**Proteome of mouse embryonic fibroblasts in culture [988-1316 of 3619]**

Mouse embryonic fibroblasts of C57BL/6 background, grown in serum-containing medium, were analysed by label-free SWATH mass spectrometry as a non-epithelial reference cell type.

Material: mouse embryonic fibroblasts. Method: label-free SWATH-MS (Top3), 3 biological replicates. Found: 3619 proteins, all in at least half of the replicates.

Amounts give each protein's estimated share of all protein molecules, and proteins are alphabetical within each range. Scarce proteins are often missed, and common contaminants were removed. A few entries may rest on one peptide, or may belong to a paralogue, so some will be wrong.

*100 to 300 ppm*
gene_name	name
Abcb1a	ATP-dependent translocase ABCB1
Abhd14b	Putative protein-lysine deacylase ABHD14B
Acaa1a	3-ketoacyl-CoA thiolase A, peroxisomal
Acaca	Acetyl-CoA carboxylase 1
Acad9	Complex I assembly factor ACAD9, mitochondrial
Acadl	Long-chain specific acyl-CoA dehydrogenase, mitochondrial
Acadm	Medium-chain specific acyl-CoA dehydrogenase, mitochondrial
Acin1	Apoptotic chromatin condensation inducer in the nucleus
Acsl3	Fatty acid CoA ligase Acsl3
Adpgk	ADP-dependent glucokinase
Afg3l2	Mitochondrial inner membrane m-AAA protease component AFG3L2
Agrn	Agrin
Aimp2	Aminoacyl tRNA synthase complex-interacting multifunctional protein 2
Ak3	GTP:AMP phosphotransferase AK3, mitochondrial
Aldob	Fructose-bisphosphate aldolase B
Alyref	THO complex subunit 4
Anxa11	Annexin A11
Ap2a1	AP-2 complex subunit alpha-1
Ap2s1	AP-2 complex subunit sigma
Apeh	Acylamino-acid-releasing enzyme
Aqp1	Aquaporin-1
Arfgap2	ADP-ribosylation factor GTPase-activating protein 2
Arhgef1	Rho guanine nucleotide exchange factor 1
Arl3	ADP-ribosylation factor-like protein 3
Asah1	Acid ceramidase
Atad3a	ATPase family AAA domain-containing protein 3A
Atp5mk	ATP synthase F(0) complex subunit k, mitochondrial
Atp6v1b2	V-type proton ATPase subunit B, brain isoform
Atxn1l	Ataxin-1-like
Bax	Apoptosis regulator BAX
Baz1b	Tyrosine-protein kinase BAZ1B
Bclaf1	Bcl-2-associated transcription factor 1
Bin1	Myc box-dependent-interacting protein 1
Bop1	Ribosome biogenesis protein BOP1
Bpnt1	3'(2'),5'-bisphosphate nucleotidase 1
Btf3	Transcription factor BTF3
Bud31	Protein BUD31 homolog
Bysl	Bystin
Calb1	Calbindin
Camk2d	Calcium/calmodulin-dependent protein kinase type II subunit delta
Capn1	Calpain-1 catalytic subunit
Cast	Calpastatin
Cat	Catalase
Cav1	Caveolin-1
Ccar1	Cell division cycle and apoptosis regulator protein 1
Ccar2	Cell cycle and apoptosis regulator protein 2
Cdc5l	Cell division cycle 5-like protein
Cfdp1	Craniofacial development protein 1
Chd4	Chromodomain-helicase-DNA-binding protein 4
Cisd1	CDGSH iron-sulfur domain-containing protein 1
Cisd2	CDGSH iron-sulfur domain-containing protein 2
Ckap5	Cytoskeleton-associated protein 5
Ckb	Creatine kinase B-type
Clpp	ATP-dependent Clp protease proteolytic subunit, mitochondrial
Cmpk1	UMP-CMP kinase
Cnn1	Calponin-1
Cnot1	CCR4-NOT transcription complex subunit 1
Col1a1	Collagen alpha-1(I) chain
Col1a2	Collagen alpha-2(I) chain
Colgalt1	Procollagen galactosyltransferase 1
Cope	Coatomer subunit epsilon
Cops2	COP9 signalosome complex subunit 2
Cops6	COP9 signalosome complex subunit 6
Cops8	COP9 signalosome complex subunit 8
Copz1	Coatomer subunit zeta-1
Cox7c	Cytochrome c oxidase subunit 7C, mitochondrial
Cpox	Oxygen-dependent coproporphyrinogen-III oxidase, mitochondrial
Cpsf6	Cleavage and polyadenylation specificity factor subunit 6
Cpt2	Carnitine O-palmitoyltransferase 2, mitochondrial
Csnk1a1	Casein kinase I isoform alpha
Csnk2a1	Casein kinase II subunit alpha
Ctbp1	C-terminal-binding protein 1
Ctbp2	C-terminal-binding protein 2
Cth	Cystathionine gamma-lyase
Cyfip1	Cytoplasmic FMR1-interacting protein 1
Dctn1	Dynactin subunit 1
Dctn3	Dynactin subunit 3
Ddah2	Putative hydrolase DDAH2
Ddx18	ATP-dependent RNA helicase DDX18
Ddx19a	ATP-dependent RNA helicase DDX19A
Ddx27	Probable ATP-dependent RNA helicase DDX27
Ddx42	ATP-dependent RNA helicase DDX42
Ddx47	Probable ATP-dependent RNA helicase DDX47
Decr1	2,4-dienoyl-CoA reductase [(3E)-enoyl-CoA-producing], mitochondrial
Denr	Density-regulated protein
Dhrs7b	Dehydrogenase/reductase SDR family member 7B
Dis3	Exosome complex exonuclease RRP44
Dkc1	H/ACA ribonucleoprotein complex subunit DKC1
Dlat	Dihydrolipoyllysine-residue acetyltransferase component of pyruvate dehydrogenase complex, mitochondrial
Dnajb1	DnaJ homolog subfamily B member 1
Dnajb11	DnaJ homolog subfamily B member 11
Dnajc3	DnaJ homolog subfamily C member 3
Dnajc7	DnaJ homolog subfamily C member 7
Dnpep	Aspartyl aminopeptidase
Dpm1	Dolichol-phosphate mannosyltransferase subunit 1
Dpp3	Dipeptidyl peptidase 3
Dpp4	Dipeptidyl peptidase 4
Drg1	Developmentally-regulated GTP-binding protein 1
Drg2	Developmentally-regulated GTP-binding protein 2
Dynlrb1	Dynein light chain roadblock-type 1
Ebna1bp2	Probable rRNA-processing protein EBP2
Efhd2	EF-hand domain-containing protein D2
Ehd4	EH domain-containing protein 4
Eif3g	Eukaryotic translation initiation factor 3 subunit G
Elp1	Elongator complex protein 1
Emc1	ER membrane protein complex subunit 1
Ephx1	Epoxide hydrolase 1
Erap1	Endoplasmic reticulum aminopeptidase 1
Ergic1	Endoplasmic reticulum-Golgi intermediate compartment protein 1
Erh	Enhancer of rudimentary homolog
Ero1a	ERO1-like protein alpha
Erp44	Endoplasmic reticulum resident protein 44
Ewsr1	RNA-binding protein EWS
Exosc8	Exosome complex component RRP43
Fads1	Acyl-CoA (8-3)-desaturase
Faf2	FAS-associated factor 2
FAM120A	Constitutive coactivator of PPAR-gamma-like protein 1
Fermt2	Fermitin family homolog 2
Fhl3	Four and a half LIM domains protein 3
Fip1l1	Pre-mRNA 3'-end-processing factor FIP1
Fkbp8	Peptidyl-prolyl cis-trans isomerase FKBP8
Ftsj3	pre-rRNA 2'-O-ribose RNA methyltransferase FTSJ3
G3bp2	Ras GTPase-activating protein-binding protein 2
Gfm1	Elongation factor G, mitochondrial
Ghitm	Growth hormone-inducible transmembrane protein
Glg1	Golgi apparatus protein 1
Gna11	Guanine nucleotide-binding protein subunit alpha-11
Gng12	Guanine nucleotide-binding protein G(I)/G(S)/G(O) subunit gamma-12
Gpd2	Glycerol-3-phosphate dehydrogenase, mitochondrial
Gps1	COP9 signalosome complex subunit 1
Gstm1	Glutathione S-transferase Mu 1
Gtpbp4	GTP-binding protein 4
Hdac2	Histone deacetylase 2
Hdhd3	Haloacid dehalogenase-like hydrolase domain-containing protein 3
Hk1	Hexokinase-1
Hkdc1	Hexokinase HKDC1
Hm13	Signal peptide peptidase
Hnrnpll	Heterogeneous nuclear ribonucleoprotein L-like
Hp1bp3	Heterochromatin protein 1-binding protein 3
Hspa14	Heat shock 70 kDa protein 14
Idh3g	Isocitrate dehydrogenase [NAD] subunit gamma 1, mitochondrial
Idi1	Isopentenyl-diphosphate Delta-isomerase 1
Igf2bp1	Insulin-like growth factor 2 mRNA-binding protein 1
Igf2bp2	Insulin-like growth factor 2 mRNA-binding protein 2
Ipo9	Importin-9
Ist1	IST1 homolog
Itpa	Inosine triphosphate pyrophosphatase
Jpt1	Jupiter microtubule associated homolog 1
Kpna3	Importin subunit alpha-4
Lamb2	Laminin subunit beta-2
Larp4	La-related protein 4
Lnpep	Leucyl-cystinyl aminopeptidase
Lrp1	Prolow-density lipoprotein receptor-related protein 1
Lrpprc	Leucine-rich PPR motif-containing protein, mitochondrial
Lrrc40	Leucine-rich repeat-containing protein 40
Lrrc47	Leucine-rich repeat-containing protein 47
Lsm2	U6 snRNA-associated Sm-like protein LSm2
Lsm7	U6 snRNA-associated Sm-like protein LSm7
Lsm8	U6 snRNA-associated Sm-like protein LSm8
Lss	Lanosterol synthase
Macroh2a2	Core histone macro-H2A.2
Mad2l1	Mitotic spindle assembly checkpoint protein MAD2A
Mat2b	Methionine adenosyltransferase 2 subunit beta
Me2	NAD-dependent malic enzyme, mitochondrial
Metap1	Methionine aminopeptidase 1
Metap2	Methionine aminopeptidase 2
Mpp1	55 kDa erythrocyte membrane protein
Mpst	3-mercaptopyruvate sulfurtransferase
Mrps30	Large ribosomal subunit protein mL65
Msh6	DNA mismatch repair protein Msh6
Mtdh	Protein LYRIC
Mtx1	Metaxin-1
Naaladl1	Aminopeptidase NAALADL1
Nans	N-acetylneuraminate-9-phosphate synthase
Napa	Alpha-soluble NSF attachment protein
Nat10	RNA cytidine acetyltransferase
Ncapd2	Condensin complex subunit 1
Ncstn	Nicastrin
Ndufa10	NADH dehydrogenase [ubiquinone] 1 alpha subcomplex subunit 10, mitochondrial
Ndufa12	NADH dehydrogenase [ubiquinone] 1 alpha subcomplex subunit 12
Ndufa9	NADH dehydrogenase [ubiquinone] 1 alpha subcomplex subunit 9, mitochondrial
Ndufb10	NADH dehydrogenase [ubiquinone] 1 beta subcomplex subunit 10
Ndufb5	NADH dehydrogenase [ubiquinone] 1 beta subcomplex subunit 5, mitochondrial
Ndufs2	NADH dehydrogenase [ubiquinone] iron-sulfur protein 2, mitochondrial
Ndufv2	NADH dehydrogenase [ubiquinone] flavoprotein 2, mitochondrial
Nedd8	Ubiquitin-like protein NEDD8
Nherf1	Na(+)/H(+) exchange regulatory cofactor NHE-RF1
Nln	Neurolysin, mitochondrial
Nmt1	Glycylpeptide N-tetradecanoyltransferase 1
Nop16	Nucleolar protein 16
Nrdc	Nardilysin
Nucb1	Nucleobindin-1
Nudcd2	NudC domain-containing protein 2
Nudt5	ADP-sugar pyrophosphatase
Numa1	Nuclear mitotic apparatus protein 1
Nup107	Nuclear pore complex protein Nup107
Nup160	Nuclear pore complex protein Nup160
Nup214	Nuclear pore complex protein Nup214
Nup35	Nucleoporin NUP35
Nup37	Nucleoporin Nup37
Nup50	Nuclear pore complex protein Nup50
Nup88	Nuclear pore complex protein Nup88
Pabpn1	Polyadenylate-binding protein 2
Pak1ip1	p21-activated protein kinase-interacting protein 1
Papss1	Bifunctional 3'-phosphoadenosine 5'-phosphosulfate synthase 1
Parp1	Poly [ADP-ribose] polymerase 1
Pbdc1	Protein PBDC1
Pcnp	PEST proteolytic signal-containing nuclear protein
Pdcd4	Programmed cell death protein 4
Pdcd6	Programmed cell death protein 6
Pdcl3	Phosducin-like protein 3
Pes1	Pescadillo homolog
Pfdn5	Prefoldin subunit 5
Pfdn6	Prefoldin subunit 6
Pfkl	ATP-dependent 6-phosphofructokinase, liver type
Pgm5	Phosphoglucomutase-like protein 5
Pgrmc2	Membrane-associated progesterone receptor component 2
Pitpna	Phosphatidylinositol transfer protein alpha isoform
Plcb3	1-phosphatidylinositol 4,5-bisphosphate phosphodiesterase beta-3
Plpbp	Pyridoxal phosphate homeostasis protein
Plrg1	Pleiotropic regulator 1
Pls3	Plastin-3
Pnn	Pinin
Polr2b	DNA-directed RNA polymerase II subunit RPB2
Ppig	Peptidyl-prolyl cis-trans isomerase G
Ppih	Peptidyl-prolyl cis-trans isomerase H
Ppil1	Peptidyl-prolyl cis-trans isomerase-like 1
Ppp1cb	Serine/threonine-protein phosphatase PP1-beta catalytic subunit
Ppp1r7	Protein phosphatase 1 regulatory subunit 7
Ppp4c	Serine/threonine-protein phosphatase 4 catalytic subunit
Prkar1a	cAMP-dependent protein kinase type I-alpha regulatory subunit
Prpf3	U4/U6 small nuclear ribonucleoprotein Prp3
Prpf31	U4/U6 small nuclear ribonucleoprotein Prp31
Prpf38a	Pre-mRNA-splicing factor 38A
Prpf38b	Pre-mRNA-splicing factor 38B
Prpf40a	Pre-mRNA-processing factor 40 homolog A
Prps1	Ribose-phosphate pyrophosphokinase 1
Psme3	Proteasome activator complex subunit 3
Pspc1	Paraspeckle component 1
Pttg1ip	Pituitary tumor-transforming gene 1 protein-interacting protein
Pycr3	Pyrroline-5-carboxylate reductase 3
Pygb	Glycogen phosphorylase, brain form
Qdpr	Dihydropteridine reductase
Rab11b	Ras-related protein Rab-11B
Rab14	Ras-related protein Rab-14
Rab1b	Ras-related protein Rab-1B
Rab21	Ras-related protein Rab-21
Rab2a	Ras-related protein Rab-2A
Rab5c	Ras-related protein Rab-5C
Rap1b	Ras-related protein Rap-1b
Rbmxl1	RNA binding motif protein, X-linked-like-1
Rfc2	Replication factor C subunit 2
Rfc3	Replication factor C subunit 3
Rpa2	Replication protein A 32 kDa subunit
Rpa3	Replication protein A 14 kDa subunit
Rps27l	Small ribosomal subunit protein eS27-like
Rrm2	Ribonucleoside-diphosphate reductase subunit M2
Rrp9	U3 small nucleolar RNA-interacting protein 2
Rrs1	Ribosome biogenesis regulatory protein homolog
Sacm1l	Phosphatidylinositol-3-phosphatase SAC1
Samm50	Sorting and assembly machinery component 50 homolog
Sar1b	Small COPII coat GTPase SAR1B
Sart3	Spliceosome associated factor 3, U4/U6 recycling protein
Sec23b	Protein transport protein Sec23B
Sec61b	Protein transport protein Sec61 subunit beta
Septin9	Septin-9
Sf3a2	Splicing factor 3A subunit 2
Sf3b6	Splicing factor 3B subunit 6
Sfxn1	Sideroflexin-1
Slc25a12	Electrogenic aspartate/glutamate antiporter SLC25A12, mitochondrial
Slc25a15	Mitochondrial ornithine transporter 1
Smarce1	SWI/SNF-related matrix-associated actin-dependent regulator of chromatin subfamily E member 1
Smc3	Structural maintenance of chromosomes protein 3
Smc4	Structural maintenance of chromosomes protein 4
Snrpc	U1 small nuclear ribonucleoprotein C
Snx1	Sorting nexin-1
Snx12	Sorting nexin-12
Snx3	Sorting nexin-3
Snx5	Sorting nexin-5
Spr	Sepiapterin reductase
Srp54	Signal recognition particle subunit SRP54
Stoml2	Stomatin-like protein 2, mitochondrial
Stt3b	Dolichyl-diphosphooligosaccharide--protein glycosyltransferase subunit STT3B
Stx12	Syntaxin-12
Sumo1	Small ubiquitin-related modifier 1
Supt5h	Transcription elongation factor SPT5
Tars3	Threonine--tRNA ligase 2, cytoplasmic
Tbcb	Tubulin-folding cofactor B
Tes	Testin
Tial1	Nucleolysin TIAR
Timm44	Mitochondrial import inner membrane translocase subunit TIM44
Timm50	Mitochondrial import inner membrane translocase subunit TIM50
Tjp1	Tight junction protein 1
Tm9sf2	Transmembrane 9 superfamily member 2
Tm9sf4	Transmembrane 9 superfamily member 4
Tmed5	Transmembrane emp24 domain-containing protein 5
Tmed9	Transmembrane emp24 domain-containing protein 9
Tmem11	Transmembrane protein 11, mitochondrial
Tmem43	Transmembrane protein 43
Tmsb4x	Thymosin beta-4
Tomm22	Mitochondrial import receptor subunit TOM22 homolog
Tomm34	Mitochondrial import receptor subunit TOM34
Tomm40	Mitochondrial import receptor subunit TOM40 homolog
Top2b	DNA topoisomerase 2-beta
Tra2a	Transformer-2 protein homolog alpha
Trmt112	Multifunctional methyltransferase subunit TRM112-like protein
Tsn	Translin
Tubb3	Tubulin beta-3 chain
Ube2c	Ubiquitin-conjugating enzyme E2 C
Ubqln2	Ubiquilin-2
Ubxn1	UBX domain-containing protein 1
Uchl5	Ubiquitin carboxyl-terminal hydrolase isozyme L5
Ufd1	Ubiquitin recognition factor in ER-associated degradation protein 1
Ugp2	UTP--glucose-1-phosphate uridylyltransferase
Uqcrb	Cytochrome b-c1 complex subunit 7
Uqcrh	Cytochrome b-c1 complex subunit 6, mitochondrial
Uso1	General vesicular transport factor p115
Usp7	Ubiquitin carboxyl-terminal hydrolase 7
Vapb	Vesicle-associated membrane protein-associated protein B
Vbp1	Prefoldin subunit 3
Wars1	Tryptophan--tRNA ligase, cytoplasmic
Wasf2	Actin-binding protein WASF2
Wdr12	Ribosome biogenesis protein WDR12
Wdr18	WD repeat-containing protein 18
Wdr77	Methylosome protein WDR77
Xpnpep1	Xaa-Pro aminopeptidase 1
Xpo5	Exportin-5
Xrn2	5'-3' exoribonuclease 2
Yme1l1	ATP-dependent zinc metalloprotease YME1L1